# Tmem104, Transmembrane protein 104, Mus musculus

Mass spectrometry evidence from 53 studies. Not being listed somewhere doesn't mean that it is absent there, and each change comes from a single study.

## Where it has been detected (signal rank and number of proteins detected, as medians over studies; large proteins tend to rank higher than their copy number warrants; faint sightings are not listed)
  thoracic aorta — #2000 of 7900 (1 study)
  mast cells — #1800 of 6600 (1 study)
  splenic red pulp macrophages — #1900 of 6400 (1 study)
  cultured microglia — #2100 of 7000 (1 study)
  peritoneal macrophages — #2600 of 6800 (1 study)
  liver-recruited macrophages — #2200 of 4600 (1 study)
  pancreatic islets — #3100 of 8400 (3 studies, 2600 to 3500)
  kidney glomerulus — #3300 of 8800 (1 study)
  hepatoma cells — #3400 of 8600 (1 study)
  spinal cord macrophages — #3400 of 8400 (1 study)
  podocytes — #3300 of 7400 (1 study)
  microglia — #3100 of 6300 (7 studies, 360 to 5800)
  bone marrow-derived macrophages — #3100 of 6300 (6 studies, 2000 to 4200)
  visceral adipose tissue — #3700 of 8700 (1 study)
  induced regulatory T cells — #2500 of 3800 (1 study)
  MIN6 cells — #3700 of 8300 (1 study)
  BV-2 cells — #3600 of 8100 (1 study)
  gonadal white adipocytes — #3700 of 7600 (1 study)
  cerebral cortex — #3600 of 6600 (1 study)
  CD4+ T cells — #3900 of 7500 (2 studies, 2800 to 4900)
  liver sinusoidal endothelial cells — #3700 of 6500 (1 study)
  subcutaneous adipose tissue — #4300 of 8700 (1 study)
  IMG microglial cells — #4100 of 7700 (2 studies, 3900 to 4300)
  fibroblasts — #4200 of 7900 (1 study)
  adipose tissue — #3800 of 6500 (1 study)
  tenocytes — #3700 of 6200 (1 study)
  brown adipose tissue — #4200 of 7900 (1 study)
  liver — #4600 of 8600 (5 studies, 2600 to 5600)
  cortex — #4100 of 6700 (1 study)
  dorsal root ganglion — #4800 of 8800 (2 studies, 4100 to 5500)
  embryonic fibroblasts — #4700 of 8300 (2 studies, 4500 to 4900)
  subcutaneous white adipose tissue — #4500 of 7100 (2 studies, 4300 to 4600)
  glomeruli — #5300 of 9700 (1 study)
  colon — #5200 of 8800 (1 study)
  lung — #6200 of 9700 (1 study)

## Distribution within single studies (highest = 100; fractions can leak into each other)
  cultured microglia 100, microglia 37, BV-2 cells 31
  fractions of 4T1 cells: motile vesicles 100, blebbisomes 51, 2800 g pellet 45, small extracellular vesicles 38, down to large extracellular vesicles 19

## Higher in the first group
  membrane fraction of bone marrow cells from INR leukemic mice co-cultured with bone marrow endothelial cells; Compound 27 Elovl1 inhibitor (7 days) vs vehicle: 1.7× (n=3)
  lung tissue of mice; bleomycin-induced fibrosis at day 28 vs healthy day 0: 1.6× (n=4)
  cultured primary mouse mast cells; IL-4 vs untreated: 2.1× (n=4)
  cultured primary mouse mast cells; IgE and IL-4 vs untreated: 3.4× (n=4)
  cultured primary mouse mast cells; IL-4 and IL-33 vs untreated: 1.7× (n=4)
  cultured primary mouse mast cells; IgE, IL-4 and IL-33 vs untreated: 1.9× (n=4)
  acutely isolated (CD11b MACS) microglia from mice; Cln3Δex7/8 homozygous vs control, at 3 months of age: 1.9× (n=5)
  acutely isolated (CD11b MACS) microglia from mice; Cln3Δex7/8 homozygous vs control, at 12 months of age: 1.7× (n=4)
  oocyte-like cells (mini-oocytes) induced in culture from mouse embryonic stem cells vs fully grown oocytes collected from ovaries of mice; 8F mini-oocytes (day 21) vs in vivo fully grown oocytes: 2.4× (n=3)

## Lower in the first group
  mouse MIN6 pancreatic beta-cells; Tmed6 knockdown vs control: 1.7× (n=4)
  oocyte-like cells (mini-oocytes) induced in culture from mouse embryonic stem cells vs fully grown oocytes collected from ovaries of mice; 4F mini-oocytes (day 21) vs in vivo fully grown oocytes: quantified only in In vivo oocytes (n=3)

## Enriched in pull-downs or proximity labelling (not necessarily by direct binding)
  anti-HA pull-downs from immortalized mouse embryonic fibroblasts; LysoTag lysosome IP vs mock IP, wild-type VPS35: 14× (n=6)

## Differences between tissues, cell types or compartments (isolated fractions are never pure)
  extracellular vesicles from mouse 4T1 breast cancer cells; MoVes vs small EVs: 2.8× higher (n=3)
  extracellular vesicles from mouse 4T1 breast cancer cells; MoVes vs large EVs: 4.4× higher (n=3)
  Mus musculus; dorsal spinal cord vs dorsal root ganglia: quantified only in DRG (n=6)